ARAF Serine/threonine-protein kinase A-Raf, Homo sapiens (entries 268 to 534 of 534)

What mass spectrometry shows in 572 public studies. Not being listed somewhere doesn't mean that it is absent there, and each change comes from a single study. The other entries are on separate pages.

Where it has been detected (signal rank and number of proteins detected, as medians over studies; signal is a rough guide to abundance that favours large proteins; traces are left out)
- peripheral blood leukemia cells; #3500 of 5700 (2 studies, 3400 to 3500)
- renal proximal tubular epithelial cells; #4000 of 7500 (1 study)
- HCT116 cells; #4000 of 7300 (10 studies, middle half 3500 to 4400)
- pelvis; #3400 of 5400 (1 study)
- A549-ACE2 cells (Homo sapiens with Severe acute respiratory syndrome-related coronavirus); #3500 of 5700 (1 study)
- DLD-1 cells; #4400 of 8900 (3 studies, 4000 to 5100)
- IMR-90 cells; #4000 of 7500 (1 study)
- blastocyst; #3600 of 5800 (1 study)
- KM12 cells; #3500 of 5500 (2 studies, 2800 to 4100)
- KG-1a cells; #3600 of 6000 (1 study)
- transplanted colon organoids; #3200 of 4700 (1 study)
- primary hepatocytes; #3500 of 5400 (2 studies, 3000 to 4000)
- enteroids; #3800 of 6300 (1 study)
- PLB-985 cells; #3700 of 5900 (1 study)
- KG-1 cells; #3700 of 6000 (1 study)
- interventricular septum; #3500 of 5400 (1 study)
- GAMG cells; #4000 of 7000 (2 studies, 3800 to 4200)
- PNT1A cells; #3500 of 5300 (1 study)
- VCaP cells; #3800 of 6300 (2 studies, 3000 to 4600)
- AML blasts; #3600 of 5800 (2 studies, 3500 to 3800)
- EGI-1 cells; #3700 of 5800 (1 study)
- brain organoids (Homo sapiens with Oropouche virus); #3500 of 5200 (1 study)
- HPAF-II cells; #3400 of 4900 (1 study)
- pleura; #3600 of 5500 (1 study)
- OCI-AML5 cells; #3700 of 5900 (1 study)
- A375R cells; #3600 of 5600 (1 study)
- AC16 cells; #3900 of 6500 (2 studies, 3500 to 4300)
- urothelial cells (Homo sapiens with BK polyomavirus); #4200 of 7500 (1 study)
- vertebra; #3700 of 5700 (1 study)
- cervical squamous cell carcinoma cells; #3900 of 6300 (1 study)
- myocardium; #3800 of 6000 (1 study)
- aortic smooth muscle cells; #3500 of 5300 (1 study)
- Huh7 cells (Homo sapiens with Severe acute respiratory syndrome coronavirus 2); #4300 of 7600 (1 study)
- LS174T cells; #3800 of 6000 (1 study)
- germinal vesicle oocytes; #3800 of 6000 (1 study)
- SK-MEL-28 cells; #5100 of 11000 (1 study)
- MOLM-13 cells; #3800 of 5800 (3 studies, 2600 to 4000)
- CD4+CCR6+ T cells; #3500 of 5000 (1 study)
- mesangial cells; #4100 of 6800 (1 study)
- A549-ACE2 cells (Homo sapiens with Severe acute respiratory syndrome coronavirus 2); #3800 of 6000 (2 studies, 3500 to 4200)
- A549-ACE2 cells; #3800 of 6000 (2 studies, 3400 to 4300)
- jejunal mucosa; #4000 of 6400 (1 study)
- AGS cells; #4000 of 6400 (2 studies, 3500 to 4500)
- Huh7 cells; #4500 of 7900 (6 studies, 2200 to 5900)
- RKO cells; #4200 of 7000 (1 study)
- mammary xenograft tumor (Homo sapiens with Mus musculus); #4500 of 8100 (1 study)
- TIG-3 cells; #4100 of 6700 (1 study)
- placenta barrier model; #4200 of 7000 (1 study)
- embryoid bodies; #4300 of 7200 (1 study)
- SUM159PT cells; #4200 of 6800 (2 studies, 3400 to 4900)
- iPSC-derived macrophages; #4300 of 7200 (2 studies, 2600 to 6000)
- colon organoids; #4400 of 7500 (1 study)
- HaCaT cells; #4600 of 8400 (3 studies, 2800 to 5100)
- gastric cancer cell lines; #4400 of 7500 (1 study)
- Hep3B2.1-7 cells; #4200 of 6600 (1 study)
- HEL92.1.7 cells; #3900 of 5800 (1 study)
- SK-N-BE(2) cells; #4500 of 7600 (1 study)
- HepG2 cells; #4700 of 8200 (8 studies, middle half 4000 to 5300)
- DAOY cells; #4000 of 5900 (2 studies, 3400 to 4600)
- peripheral blood AML blasts; #3800 of 5500 (1 study)
- glioblastoma cells; #4400 of 7200 (3 studies, 2500 to 4600)
- SEM cells; #4700 of 8100 (1 study)
- HFFF2 cells; #4300 of 6700 (1 study)
- LPS141 cells; #4800 of 8200 (1 study)
- skin organoid epidermis; #4400 of 7100 (1 study)
- K029A cells; #4300 of 6600 (1 study)
- iPSC-derived astrocytes; #4400 of 6900 (2 studies, 4100 to 4700)
- NCI-H2030 cells; #4700 of 7900 (1 study)
- SNU-C5 cells (Homo sapiens with Escherichia coli); #5100 of 9100 (1 study)
- TT cells; #4800 of 8100 (1 study)
- microglia; #4600 of 7200 (1 study)
- endothelial colony forming cells; #4900 of 8300 (1 study)
- THP-1 macrophages (Homo sapiens with Vaccinia virus); #4600 of 7200 (1 study)
- iPSC-derived neuronal cells; #4700 of 7600 (1 study)
- patient-derived tumoroids; #4400 of 6600 (1 study)
- RC-K8 cells; #4800 of 7800 (1 study)
- LS1034 cells; #4800 of 7900 (1 study)
- neural stem cells; #5000 of 8400 (2 studies, 4300 to 5700)
- SNU-C5 cells; #4900 of 8000 (1 study)
- A673 cells; #4400 of 6300 (1 study)
- BE(2)-C cells; #4700 of 7400 (1 study)
- thoracic aorta; #4500 of 6800 (1 study)
- MEG-01 cells; #4700 of 7400 (1 study)
- induced neurons; #4900 of 7600 (3 studies, 4000 to 5200)
- hESC-derived organoids; #4800 of 7200 (1 study)
- OV231 cells; #4800 of 7200 (1 study)
- iPSC-derived neural cells; #5200 of 8300 (1 study)
- blood outgrowth endothelial cells; #5200 of 8300 (1 study)
- aortic endothelial cells; #5400 of 8600 (1 study)
- liver endothelial cells; #5400 of 8400 (1 study)
- brain endothelial cells; #5400 of 8500 (1 study)
- lung endothelial cells; #5500 of 8500 (1 study)
- 1BR3-hTERT cells; #5200 of 7400 (1 study)
- cardiac endothelial cells; #5600 of 8400 (1 study)
- kidney endothelial cells; #5800 of 8500 (1 study)
- KYSE-270 cells; #5800 of 8300 (1 study)
- iPSC-derived cardiomyocytes; #7400 of 11000 (1 study)

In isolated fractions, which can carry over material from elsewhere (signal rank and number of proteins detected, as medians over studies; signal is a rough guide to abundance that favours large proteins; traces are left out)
- engineered vascular tissue, ECM-enriched extract (guanidine); #810 of 7800 (1 study)
- C91/PL cells, virions (Homo sapiens with Human T-lymphotropic virus 1); #440 of 2100 (1 study)
- engineered vascular tissue, soluble extract; #1200 of 8100 (1 study)
- HEK293F cells, cytoplasm; #1400 of 5700 (1 study)
- A549 cells, early endosomes (Homo sapiens with Influenza A virus); #1600 of 7400 (1 study)
- A549 cells, late endosomes (Homo sapiens with Influenza A virus); #2200 of 7200 (1 study)

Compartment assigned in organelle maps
- cytosol; NCI-H727 cells, SGBS adipocytes, SGBS preadipocytes, THP-1 cells

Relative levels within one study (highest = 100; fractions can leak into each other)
- thyroid cancer cells 100, pleura cancer cell lines 89, kidney cancer cell lines 64, breast cancer cell lines 62, down to endometrium cancer cell lines 32
- MDA-MB-157 cells 100, T47D cells 93, HCC1419 cells 68, SUM149PT cells 62, down to CAL-51 cells 43
- MDA-MB-231 cells 100, HCC2157 cells 99, MDA-MB-453 cells 80, BT-549 cells 73, down to HCC1937 cells 43
- HT-29 cells 100, induced pluripotent stem cells 63, RKO cells 47
- TOM-1 cells cell surface 100, SEM cells cell surface 48, SUP-B15 cells cell surface 44, BV-173 cells cell surface 42, down to REH cells cell surface 17
- Mono-Mac-6 cells 100, MM1 cells 98, MM6 cells 86, U-937 cells 84, down to THP-1 cells 32
- SH-4 cells 100, SK-MEL-3 cells 67, A375 cells 65, SK-MEL-1 cells 54, down to G-361 cells 44
- Kasumi-10 cells 100, NALM-16 cells 74, TANOUE cells 72, NALL-1 cells 69, down to Jurkat cells 40
- SNU-387 cells 100, PLC/PRF/5 cells 75, PH5CH hepatocytes 70, HuH-1 cells 60, down to HepG2 cells 25
- MCF7 cells 100, NCI-H1975 cells 98, A431 cells 72, K562 cells 69, down to NCI-H2030 cells 25
- PANC-1 cells 100, SW1990 cells 82, MIA PaCa-2 cells 60, AsPC-1 cells 43, down to HPAC cells 29
- SNU-387 cells 100, PLC/PRF/5 cells 75, PH5CH-LTm cells 70, PH5CH cells 69, down to HepG2 cells 25
- fractions of neural stem cells: cytosol 100, whole 81, nucleus 43
- MDA-MB-231 cells 100, BT-549 cells 53, MCF10A cells 4
- fractions of MDA-MB-231 cells: motile vesicles 100, small extracellular vesicles 88, blebbisomes 74, large extracellular vesicles 19

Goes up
- BT-549 triple-negative breast cancer cells vs non-tumorigenic MCF-10A cells [human BT-549 breast cancer cells vs human MCF-10A breast epithelial cells]: 10-fold (n=9)
- SARS-CoV-2 infection (24 h) vs mock [human Calu-3 cells]: 1.4-fold (n=3)
- orthochromatic stage vs polychromatophilic stage [FACS-sorted erythroid cells from in vitro differentiation of human CD34+ hematopoietic stem and progenitor cells]: 1.6-fold (n=4)
- MERS-CoV infection (24 h) vs mock [human Huh7 hepatoma cells]: 1.4-fold (n=3)
- induced hepatocytes vs iPSCs, both control [induced hepatocytes differentiated from human iPSCs in culture vs human induced pluripotent stem cells]: 1.5-fold (n=5)
- chronic BRAF-inhibitor resistant vs parental, both DMSO-treated [human K029A melanoma cells]: 1.4-fold (n=3)
- imatinib-resistant ImR vs parental K562, both drug-free [human K562 chronic myeloid leukemia cells and their imatinib-resistant derivative ImR]: 1.4-fold (n=4)
- hypoxia (1% O2) vs normoxia [mitochondria isolated from human MCF-7 cells]: 2.9-fold
- MDA-MB-231 triple-negative breast cancer cells vs non-tumorigenic MCF-10A cells [human MDA-MB-231 breast cancer cells vs human MCF-10A breast epithelial cells]: 23-fold (n=9)
- COX4I1 sgRNA vs control sgRNA [mitochondria isolated from human MOLM-13 Cas9-expressing leukemia cells]: 1.4-fold (n=3)
- PC3 prostate cancer cells vs benign RWPE-1 cells, both in MEM [human PC3 prostate cancer cells vs human RWPE-1 benign prostate epithelial cells]: 2.3-fold (n=3)
- day 18 vs day 0 of neuronal induction, 2D culture [human ReNcell neural stem cells differentiated into neurons]: 1.4-fold (n=2)
- day 18 vs day 0 of neuronal induction, 3D culture [human ReNcell neural stem cells differentiated into neurons]: 1.4-fold (n=2)

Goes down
- EBV infection (4 days) vs uninfected [primary B cells isolated from human peripheral blood and cultured]: 1.8-fold (n=3)
- EBV infection (7 days) vs uninfected [primary B cells isolated from human peripheral blood and cultured]: 1.9-fold (n=3)
- EBV infection (14 days) vs uninfected [primary B cells isolated from human peripheral blood and cultured]: 1.8-fold (n=3)
- EBV infection (28 days) vs uninfected [primary B cells isolated from human peripheral blood and cultured]: 1.7-fold (n=3)
- cortical organoids (IDMA medium) vs undifferentiated iPSCs [10-week cortical organoids differentiated from human induced pluripotent stem cells vs human induced pluripotent stem cells (UCLiOO017-A-1 line)]: quantified only in iPSC (n=3)
- Toxoplasma gondii infection vs uninfected [cultured human cells]: quantified only in uninfected (n=6)
- STM METTL3 inhibitor vs DMSO [cultured human cells]: 1.3-fold (n=4)
- 120 days of differentiation vs undifferentiated stem cells [human neocortex-derived neuroepithelial stem cell cultures]: 1.7-fold (n=2)
- miR-34a vs negative control siRNA [human HEK293T cells]: 1.5-fold (n=5)
- abasic-modified miR-34a vs negative control siRNA [human HEK293T cells]: 1.4-fold (n=5)
- DMAG-17 (3 days) vs untreated [proliferative early-passage human IMR90 lung fibroblasts]: 3.8-fold (n=3)
- Ngn2-induced neurons (18 days) vs hiPSCs [human hiPSC-derived Ngn2-induced neurons vs human hiPSCs]: 2.2-fold (n=2)
- 9 days of differentiation vs undifferentiated iPSCs [human iPSC-derived NGN2-induced glial-free excitatory neurons (igNeurons) differentiated from iPSCs]: quantified only in iPSC day 0 (n=3)
- day 40 neurons vs undifferentiated iPSCs [human iPSC-derived NGN2-induced glial-free excitatory neurons (igNeurons) differentiated from iPSCs]: quantified only in iPSC day 0 (n=3)
- day 7 of neuronal differentiation vs undifferentiated iPSCs [human KOLF2.1J iPSCs differentiated into neurons in culture]: 2.2-fold (n=5)
- day 10 of neuronal differentiation vs undifferentiated iPSCs [human KOLF2.1J iPSCs differentiated into neurons in culture]: 2.4-fold (n=5)
- day 14 of neuronal differentiation vs undifferentiated iPSCs [human KOLF2.1J iPSCs differentiated into neurons in culture]: 2.7-fold (n=5)
- day 21 of neuronal differentiation vs undifferentiated iPSCs [human KOLF2.1J iPSCs differentiated into neurons in culture]: 2.5-fold (n=5)
- day 28 of neuronal differentiation vs undifferentiated iPSCs [human KOLF2.1J iPSCs differentiated into neurons in culture]: 3.2-fold (n=5)
- day 7 of differentiation vs day 0 iPSCs [human Ff-I01 iPSCs differentiated into hepatocyte-like cells in 2D culture]: 1.6-fold (n=3)
- day 9 of differentiation vs day 0 iPSCs [human Ff-I01 iPSCs differentiated into hepatocyte-like cells in 2D culture]: 1.6-fold (n=3)
- day 11 of differentiation vs day 0 iPSCs [human Ff-I01 iPSCs differentiated into hepatocyte-like cells in 2D culture]: 1.7-fold (n=3)
- day 13 of differentiation vs day 0 iPSCs [human Ff-I01 iPSCs differentiated into hepatocyte-like cells in 2D culture]: 1.7-fold (n=3)
- day 17 of differentiation vs day 0 iPSCs [human Ff-I01 iPSCs differentiated into hepatocyte-like cells in 2D culture]: 2.1-fold (n=2)
- M1 macrophages vs monocytes [monocyte-derived myeloid cells from healthy human blood donors vs monocytes from healthy human blood donors]: 2.4-fold (n=3)
- STARD7 shRNA knockdown vs control shRNA [human MCF7 breast cancer cells]: 1.7-fold (n=3)
- wild-type COX4I1 cDNA vs empty vector [mitochondria isolated from COX4I1-knockout human MOLM-13 leukemia cells]: 1.4-fold (n=3)
- 100 nM crenolanib vs DMSO control [extracellular vesicles secreted by human MOLM-14 acute myeloid leukemia cells]: 1.4-fold (n=3)
- 10 nM crenolanib plus 50 nM HPI-1 vs DMSO control [extracellular vesicles secreted by human MOLM-14 acute myeloid leukemia cells]: 1.4-fold (n=3)

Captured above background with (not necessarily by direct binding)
- FLAG-RSK3 pull-down vs empty FLAG vector pull-down [anti-FLAG pull-downs from human 293GP cells]: quantified only in FLAG-RSK3 (n=3)
- 3xFLAG-AMBRA1 pull-down vs 3xFLAG alone [anti-FLAG pull-downs from human BT-12 atypical teratoid rhabdoid tumor cells]: quantified only in BT12 AMBRA1 (n=5)
- 3xFLAG-AMBRA1 pull-down vs 3xFLAG alone, both with pevonedistat [anti-FLAG pull-downs from human BT-16 atypical teratoid rhabdoid tumor cells]: 2.3-fold (n=5)
- GFP-ERCC1 R156W pull-down vs GFP alone, untreated [anti-GFP pull-downs from human ERCC1-deficient cells expressing GFP constructs]: 3.3-fold (n=4)
- ADAR1 p150 EAA mutant bait vs GFP control bait, no interferon [tagged-bait pull-downs from human Flp-In T-REx 293 cells]: 3.3-fold (n=3)
- GFP-METTL9 pull-down vs GFP alone [GFP-Trap pull-downs from human HEK-293 T-REx Flp-In cells]: 3.1-fold (n=3)
- FLAG-POLR3B wild type pull-down vs empty FLAG vector, both with riluzole [anti-FLAG pull-downs from human HEK293 cells transfected with FLAG-tagged constructs]: quantified only in WT riluzole (n=3)
- FLAG-POLR3B R103H pull-down vs empty FLAG vector, both with riluzole [anti-FLAG pull-downs from human HEK293 cells transfected with FLAG-tagged constructs]: quantified only in R103H riluzole (n=3)
- SLC12A6 pull-down vs GFP-SH control pull-down [Strep-Tactin pull-downs from human HEK293 cells with doxycycline-induced tagged protein expression]: 48-fold (n=2)
- APEX2-ULK1 vs APEX2 alone, both with non-targeting siRNA [APEX2 proximity-labelling streptavidin pull-downs from human HEK293 Flp-In T-REx cells]: 4-fold (n=3)
- GFP-Scribble pull-down vs GFP alone [anti-GFP pull-downs from human HEK293 cells transfected with GFP or GFP-Scribble]: quantified only in GFP-Scribble (n=3)
- MEK1-TurboID vs GFP-TurboID control, both with doxycycline and biotin [streptavidin pull-downs from human HEK293 T-REx cells with doxycycline-inducible V5-TurboID fusions]: 8.5-fold (n=3)
- Halo-SAP25 1-200 pull-down vs Halo alone [Halo-tag affinity purifications from transiently transfected human 293T cells]: quantified only in SAP25 1-200 (n=2)
- Halo-SAP25 del110-119 pull-down vs Halo alone [Halo-tag affinity purifications from transiently transfected human 293T cells]: quantified only in SAP25 del110-119 (n=3)
- TwinStrep-AMPK alpha1 pull-down vs vector control pull-down [Strep affinity pull-downs from human HEK293T cells]: quantified only in AMPK alpha1 bait (n=3)
- FLAG-SCRIB pull-down vs control pull-down [anti-FLAG pull-downs from human HEK293T cells]: 11-fold (n=9)
- BirA*-LSD1 pull-down vs BirA*-NLS [streptavidin pull-downs from human HEK293T cells transiently expressing BirA* fusion proteins]: 2.3-fold (n=3)
- HDAC1-BirA* pull-down vs BirA*-NLS [streptavidin pull-downs from human HEK293T cells transiently expressing BirA* fusion proteins]: 2.8-fold (n=3)
- POU5F1B-HA pull-down vs GFP control [anti-HA pull-downs from human HT29 colorectal cancer cells with doxycycline-induced transgene]: 2.6-fold (n=3)
- BirA*-KRasG12V pull-down vs BirA* alone, cells on plastic dishes [streptavidin pull-downs from a human pancreatic cell line (KP4, Suit-2 or h6c7) expressing BirA* constructs]: 2.3-fold (n=3)
- GFP-VPS4a pull-down vs GFP control pull-down [anti-GFP pull-downs from human U2OS cells]: quantified only in VPS4a bait (n=3)

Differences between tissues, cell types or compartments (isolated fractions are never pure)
- late vs early endosomes, infected without amphotericin B [Homo sapiens A549 cells]: 1.6-fold lower (n=3)
- milk fat globule membrane fraction vs intact milk fat globules [washed milk fat globules from human breast milk]: 4.8-fold higher (n=12)
- nucleus vs cytosol, resting cells [Homo sapiens CD4+ T cells]: 2.5-fold lower (n=3)
- membrane/organelle fraction vs cytosol, resting cells [Homo sapiens CD4+ T cells]: 2.7-fold lower (n=3)
- nuclear fraction vs cytoplasmic fraction [Homo sapiens HEK293F cells]: quantified only in cytoplasm input (n=4)
- HepG2 cells vs PH5CH hepatocytes [Homo sapiens]: 2.7-fold lower (n=3)
- HT-29 cells vs iPSCs [Homo sapiens]: 1.6-fold higher (n=3)
- liver sinusoidal endothelial cells vs hepatocytes [Homo sapiens]: 3.2-fold lower (n=3)
- nucleus vs cytosol [human neural stem cells]: 2.4-fold lower (n=4)
- RKO cells vs iPSCs [Homo sapiens]: 1.3-fold lower (n=3)
- small extracellular vesicles vs cell lysate [human SW480 colorectal cancer cells]: quantified only in SW480 sEV (n=3)

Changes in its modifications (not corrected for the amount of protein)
- S157 phosphorylation (P10398): hypoxia and glucose deprivation vs normoxia and glucose-replete [human 5637 bladder cancer cells]: 2.4-fold higher (n=3)
- S157 phosphorylation (P10398): CRP-XL (10 µg/ml, 5 min) vs resting [washed blood platelets from healthy adult volunteers]: 1.5-fold lower (n=5)
- S157 phosphorylation (P10398): ZNF217 knockout vs wild type [human RC-K8 lymphoma cell clones]: 1.9-fold higher (n=4)
- S162 phosphorylation (P10398): 10% serum (10 min) vs untreated [human cardiac myocytes (HCM) in culture]: 6.4-fold higher (n=4)
- S162 phosphorylation (P10398): 10% serum (10 min) vs untreated [human DLD-1 cells]: 4-fold higher (n=4)
- S186 phosphorylation (P10398): 10% serum (10 min) vs untreated [human cardiac myocytes (HCM) in culture]: 2-fold lower (n=4)
- S186 phosphorylation (P10398): MRTX1257 (24 h) vs DMSO [human NCI-H358 lung cancer cells]: 1.6-fold lower (n=4)
- S186 phosphorylation (P10398): monkeypox virus infection (12 h) vs mock [human foreskin fibroblast HFF-1 cells]: 2.3-fold higher (n=5)
- S186 phosphorylation (P10398): 10% serum (10 min) vs untreated [human ML-1 cells]: 2.1-fold lower (n=4)
- S186 phosphorylation (P10398): LB-100 (4 µM, 12 h) vs untreated [human SW-480 colorectal adenocarcinoma cells]: 1.7-fold higher (n=4)
- S186 phosphorylation (P10398): hypoxia and glucose deprivation vs normoxia and glucose-replete [human T24 bladder cancer cells]: 2.3-fold lower (n=3)
- S186 phosphorylation (P10398): trametinib (1 µM, 2 h) vs DMSO [human WM239a melanoma cells stably expressing BRAF V600E]: 2.7-fold lower (n=4)
- S212 phosphorylation (P10398): 10% serum (10 min) vs untreated [human cardiac myocytes (HCM) in culture]: 13-fold higher (n=4)
- S212 phosphorylation (P10398): 10% serum (10 min) vs untreated [human ML-1 cells]: 45-fold higher (n=4)
- S250 phosphorylation (P10398): 2 µM rosiglitazone vs solvent control [differentiated human SGBS adipocytes at day 12]: 2-fold lower (n=4)
- S250 phosphorylation (P10398): differentiated adipocytes (solvent) vs preadipocytes [differentiated human SGBS adipocytes at day 12 vs human SGBS preadipocytes]: 4-fold higher (n=4)
- S257 phosphorylation (P10398): 10% serum (10 min) vs untreated [human cardiac myocytes (HCM) in culture]: 1.7-fold lower (n=4)
- S257 phosphorylation (P10398): bFGF (50 ng/ml, 5 min) vs PBS, both with Prostetin pretreatment [human D425 medulloblastoma cells]: 1.4-fold higher (n=3)
- S257 phosphorylation (P10398): 10% serum (10 min) vs untreated [human HaCaT cells]: 2-fold lower (n=4)
- S257 phosphorylation (P10398): Salmonella infection (30 min) vs uninfected [human HCT116 cells]: 1.7-fold lower (n=3)
- S257 phosphorylation (P10398): Salmonella infection for 2 h vs 30 min [human HCT116 cells]: 1.7-fold higher (n=3)
- S257 phosphorylation (P10398): 14H SGK inhibitor vs DMSO, both with IGF1 [human HEK293 cells]: 2.5-fold lower (n=3)
- S257 phosphorylation (P10398): monkeypox virus infection (12 h) vs mock [human foreskin fibroblast HFF-1 cells]: 2.8-fold lower (n=5)
- S257 phosphorylation (P10398): cisplatin for 24 h vs untreated, V5-CT45 cells [human OVCAR5 ovarian cancer cells]: 1.8-fold higher (n=4)
- S257 phosphorylation (P10398): ZNF217 knockout vs wild type [human RC-K8 lymphoma cell clones]: 1.9-fold higher (n=4)
- S257 phosphorylation (P10398): USP7 inhibitor (2 h) vs untreated [human retinal pigment epithelial cells]: 1.8-fold lower (n=3)
- S257 phosphorylation (P10398): USP7 inhibitor (4 h) vs untreated [human retinal pigment epithelial cells]: 1.6-fold lower (n=2)
- S257 phosphorylation (P10398): okadaic acid vs untreated [human retinal pigment epithelial cells]: 1.5-fold lower (n=3)
- S257 phosphorylation (P10398): 2 µM rosiglitazone vs solvent control [differentiated human SGBS adipocytes at day 12]: 1.8-fold lower (n=4)
- S257 phosphorylation (P10398): differentiated adipocytes (solvent) vs preadipocytes [differentiated human SGBS adipocytes at day 12 vs human SGBS preadipocytes]: 5-fold higher (n=4)
- S257 phosphorylation (P10398): SCF (8 min) vs untreated [human skin-derived mast cells cultured from skin]: 1.7-fold lower (n=3)
- S257 phosphorylation (P10398): SCF (30 min) vs untreated [human skin-derived mast cells cultured from skin]: 1.8-fold lower (n=3)
- S257 phosphorylation (P10398): SCF (8 min) vs untreated [human skin-derived mast cells cultured from foreskin tissue]: 1.7-fold lower (n=3)
- S257 phosphorylation (P10398): SCF (30 min) vs untreated [human skin-derived mast cells cultured from foreskin tissue]: 1.8-fold lower (n=3)
- S259 phosphorylation (P10398): 14H SGK inhibitor vs DMSO, both with IGF1 [human HEK293 cells]: 1.9-fold lower (n=3)
- S269 phosphorylation (P10398): 30 min anti-IgM stimulation vs unstimulated, both with DMSO solvent [human BL-2 Burkitt lymphoma cells]: 2.6-fold lower (n=2)
- S269 phosphorylation (P10398): vvDD-IL2 vaccinia virus infection vs mock [human PANC-1 pancreatic carcinoma cells]: 1.4-fold lower (n=4)
- S269 phosphorylation (P10398): USP7 inhibitor (2 h) vs untreated [human retinal pigment epithelial cells]: 2.5-fold lower (n=3)
- S269 phosphorylation (P10398): USP7 inhibitor (4 h) vs untreated [human retinal pigment epithelial cells]: 2.7-fold lower (n=2)
- S269 and/or S274 phosphorylation (P10398): HBSS starvation (1 h) vs fed DMEM [human A549 cells]: 2.2-fold higher (n=6)
- S274 phosphorylation (P10398): 30 min anti-IgM stimulation vs unstimulated, both with DMSO solvent [human BL-2 Burkitt lymphoma cells]: 2.4-fold lower (n=2)
- S274 phosphorylation (P10398): vvDD-IL2 vaccinia virus infection vs mock [human PANC-1 pancreatic carcinoma cells]: 1.4-fold lower (n=4)
- S458 phosphorylation (P10398): 10% serum (10 min) vs untreated [human cardiac myocytes (HCM) in culture]: 11-fold lower (n=4)
- S458 phosphorylation (P10398): 10% serum (10 min) vs untreated [human ML-1 cells]: 14-fold lower (n=4)
- S600 phosphorylation (P10398): 10% serum (10 min) vs untreated [human ML-1 cells]: 5.8-fold higher (n=4)
- T181 phosphorylation (P10398): 10% serum (10 min) vs untreated [human BT-474 cells]: 3.6-fold higher (n=4)
- T181 phosphorylation (P10398): 10% serum (10 min) vs untreated [human cardiac myocytes (HCM) in culture]: 1.5-fold higher (n=4)
- T181 phosphorylation (P10398): bFGF (50 ng/ml, 5 min) vs PBS, both with DMSO pretreatment [human D425 medulloblastoma cells]: 1.8-fold higher (n=3)
- T181 phosphorylation (P10398): bFGF (50 ng/ml, 5 min) vs PBS, both with Prostetin pretreatment [human D425 medulloblastoma cells]: 1.9-fold higher (n=3)
- T181 phosphorylation (P10398): 10% serum (10 min) vs untreated [human DLD-1 cells]: 3.5-fold higher (n=4)
- T181 phosphorylation (P10398): 10% serum (10 min) vs untreated [human HaCaT cells]: 62-fold higher (n=4)
- T181 phosphorylation (P10398): 10% serum (10 min) vs untreated [human HepG2 cells]: 4.8-fold higher (n=4)
- T181 phosphorylation (P10398): monkeypox virus infection (12 h) vs mock [human foreskin fibroblast HFF-1 cells]: 2.5-fold higher (n=5)
- T181 phosphorylation (P10398): monkeypox virus infection (24 h) vs mock [human foreskin fibroblast HFF-1 cells]: quantified only in MPXV 24 h (n=5)
- T181 phosphorylation (P10398): 10% serum (10 min) vs untreated [human MIA PaCa-2 cells]: 1.9-fold higher (n=4)
- T181 phosphorylation (P10398): 10% serum (10 min) vs untreated [human ML-1 cells]: 3.9-fold higher (n=4)
- T181 phosphorylation (P10398): trametinib (1 µM, 2 h) vs DMSO [human WM239a melanoma cells stably expressing BRAF V600E]: 3.2-fold lower (n=4)
- T253 phosphorylation (P10398): 10% serum (10 min) vs untreated [human cardiac myocytes (HCM) in culture]: 21-fold lower (n=4)
- T253 phosphorylation (P10398): 10% serum (10 min) vs untreated [human DLD-1 cells]: 9.4-fold lower (n=4)
- T253 phosphorylation (P10398): 10% serum (10 min) vs untreated [human HaCaT cells]: 15-fold lower (n=4)
- T253 phosphorylation (P10398): 14H SGK inhibitor vs DMSO, both with IGF1 [human HEK293 cells]: 2.8-fold lower (n=3)
- T253 phosphorylation (P10398): 10% serum (10 min) vs untreated [human HepG2 cells]: 4.3-fold lower (n=4)
- T253 phosphorylation (P10398): monkeypox virus infection (24 h) vs mock [human foreskin fibroblast HFF-1 cells]: 1.6-fold lower (n=5)
- T253 phosphorylation (P10398): 10% serum (10 min) vs untreated [human MIA PaCa-2 cells]: 3.4-fold lower (n=4)
- T253 phosphorylation (P10398): 10% serum (10 min) vs untreated [human ML-1 cells]: 5.5-fold lower (n=4)
- T253 phosphorylation (P10398): USP7 inhibitor (2 h) vs untreated [human retinal pigment epithelial cells]: 1.5-fold lower (n=3)
- T253 phosphorylation (P10398): okadaic acid vs untreated [human retinal pigment epithelial cells]: 1.9-fold higher (n=3)
- T253 phosphorylation (P10398): 2 µM rosiglitazone vs solvent control [differentiated human SGBS adipocytes at day 12]: 1.9-fold lower (n=4)
- T253 phosphorylation (P10398): differentiated adipocytes (solvent) vs preadipocytes [differentiated human SGBS adipocytes at day 12 vs human SGBS preadipocytes]: 4.8-fold higher (n=4)
- T253 phosphorylation (P10398): 10 µM ALGERNON (72 h) vs untreated [human U251 glioblastoma cells]: 1.7-fold lower (n=4)
- T318 phosphorylation (P10398): 30 min anti-IgM stimulation vs unstimulated, both with DMSO solvent [human BL-2 Burkitt lymphoma cells]: 4.4-fold higher (n=2)
- T318 phosphorylation (P10398): 10% serum (10 min) vs untreated [human cardiac myocytes (HCM) in culture]: 22-fold lower (n=4)
- T318 phosphorylation (P10398): 10% serum (10 min) vs untreated [human MIA PaCa-2 cells]: 16-fold lower (n=4)
- T455 phosphorylation (P10398): 10% serum (10 min) vs untreated [human MIA PaCa-2 cells]: 16-fold higher (n=4)